**Keratin and keratin-associated proteins in cattle hair shafts**

Cattle hair shafts were washed, bead-milled in detergent under reducing conditions, alkylated and digested with trypsin. Spectra were searched only against a curated set of keratins and keratin-associated proteins (KAPs) from several mammals. Hair is made of type I and II hair keratin filaments set in a cysteine-rich KAP matrix.

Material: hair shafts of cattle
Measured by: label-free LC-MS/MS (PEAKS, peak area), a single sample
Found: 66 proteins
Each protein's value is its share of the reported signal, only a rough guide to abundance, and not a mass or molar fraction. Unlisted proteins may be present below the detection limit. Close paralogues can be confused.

| gene or accession | name | abundance (%) |
| --- | --- | --- |
| KRT83 | Keratin, type II cuticular Hb3 | 10 |
| NP_001069381.1 | keratin, type II cuticular Hb5 | 9.6 |
| NP_001179997.1 | keratin, type II cuticular Hb6 | 4.7 |
| NP_001074209.1 | keratin-associated protein 11-1 | 4.7 |
| XP_002696020.1 | keratin, high-sulfur matrix protein, IIIA3 | 3.1 |
| NP_001069974.1 | keratin, type I cuticular Ha1 | 2.2 |
| NP_001073819.1 | keratin-associated protein 14 | 2 |
| KRTAP3-1 | Keratin-associated protein 3-1 | 1.6 |
| NP_001069419.1 | keratin, type I cuticular Ha4 | 1.6 |
| NP_001092569.1 | keratin, type I cuticular Ha3-I | 1.6 |
| NP_001098490.1 | keratin-associated protein 9-1 | 1.3 |
| KRT35 | Keratin, type I cuticular Ha5 | 0.71 |
| XP_002696063.3 | keratin-associated protein 4-1 | 0.58 |
| XP_002696066.2 | keratin, type I cuticular Ha7 | 0.56 |
| XP_005220820.1 | keratin, type I cuticular Ha3-I isoform X1 | 0.54 |
| NP_001076993.1 | keratin, type I cuticular Ha3-I | 0.54 |
| XP_024836628.1 | keratin-associated protein 9-7-like isoform X1 | 0.52 |
| XP_002696018.1 | keratin, high-sulfur matrix protein, B2C | 0.49 |
| XP_003587485.1 | keratin-associated protein 9-9-like | 0.46 |
| XP_002684640.1 | keratin-associated protein 13-1 | 0.43 |
| KRT81 | Keratin, type II cuticular Hb1 | 0.4 |
| XP_005220844.2 | keratin-associated protein 10-4 | 0.38 |
| NP_001098839.1 | keratin associated protein 1-1 | 0.29 |
| XP_024852594.1 | keratin-associated protein 12-1-like | 0.23 |
| XP_010814587.2 | keratin-associated protein 4-7-like | 0.23 |
| XP_024836337.1 | keratin-associated protein 16-1 | 0.21 |
| XP_024836329.1 | keratin, high-sulfur matrix protein, B2C | 0.2 |
| XP_024836919.1 | keratin-associated protein 9-1 | 0.14 |
| XP_010814574.2 | keratin, type I cytoskeletal 39 | 0.14 |
| XP_010814610.2 | keratin-associated protein 9-8-like isoform X1 | 0.14 |
| XP_024836331.1 | keratin-associated protein 9-8-like isoform X2 | 0.13 |
| XP_024836332.1 | keratin-associated protein 9-8-like isoform X3 | 0.13 |
| XP_024836620.1 | keratin-associated protein 9-2 isoform X1 | 0.11 |
| XP_024836335.1 | keratin-associated protein 9-7-like isoform X6 | 0.1 |
| XP_002684644.3 | keratin-associated protein 24-1 | 0.075 |
| NP_001071613.1 | keratin associated protein-like | 0.073 |
| XP_002684643.3 | keratin-associated protein 27-1 | 0.07 |
| XP_024836633.1 | keratin-associated protein 9-3-like isoform X1 | 0.065 |
| XP_024836634.1 | keratin-associated protein 9-7-like isoform X2 | 0.043 |
| XP_024852572.1 | keratin-associated protein 10-8-like | 0.041 |
| XP_024836635.1 | keratin-associated protein 9-7-like isoform X3 | 0.032 |
| XP_002684656.1 | keratin-associated protein 26-1 | 0.032 |
| XP_024836636.1 | keratin-associated protein 9-3-like isoform X4 | 0.029 |
| KRT80 | Keratin, type II cytoskeletal 80 | 0.027 |
| XP_002696017.1 | keratin-associated protein 3-3 | 0.026 |
| KRTAP3-3 | Keratin-associated protein 3-3 | 0.025 |
| XP_024848729.1 | keratin-associated protein 6-1-like | 0.021 |
| XP_002684673.2 | keratin-associated protein 6-1 | 0.021 |
| XP_024848737.1 | keratin-associated protein 6-1 | 0.02 |
| NP_001076979.1 | keratin, type II cytoskeletal 6A | 0.019 |
| KRT79 | Keratin, type II cytoskeletal 79 | 0.015 |
| NP_001076085.1 | keratin, type II cuticular Hb2 | 0.015 |
| KRT5 | Keratin, type II cytoskeletal 5 | 0.014 |
| NP_001094772.1 | keratin, type I cuticular Ha2 | 0.013 |
| XP_024836920.1 | keratin, type I cytoskeletal 16-like | 0.012 |
| NP_001179264.1 | keratin, type II cuticular Hb4 | 0.011 |
| XP_024836627.1 | keratin-associated protein 9-2-like isoform X5 | 0.01 |
| KRT78 | Keratin, type II cytoskeletal 78 | 0.0097 |
| NP_001179454.1 | keratin, type I cuticular Ha6 | 0.0089 |
| KRT40 | Keratin, type I cytoskeletal 40 | 0.0078 |
| XP_015314335.2 | keratin, type I cuticular Ha8 | 0.0077 |
| XP_015314334.1 | keratin-associated protein 9-1-like | 0.0042 |
| NP_001160047.2 | keratin, type I cytoskeletal 14 | 0.0036 |
| KRT75 | Keratin, type II cytoskeletal 75 | 0.0034 |
| KRT17 | Keratin, type I cytoskeletal 17 | 0.0032 |
| XP_010803220.1 | keratin, type II cytoskeletal 2 oral | 0.00027 |

Type II cuticular keratins Hb3 (KRT83), Hb5 and Hb6 rank highest, with KAP11-1 and the high-sulfur matrix protein IIIA3 close behind. Type I hair keratins Ha1, Ha4 and Ha3-I follow, at lower levels than their type II partners. Proteins other than keratins and KAPs were not searched.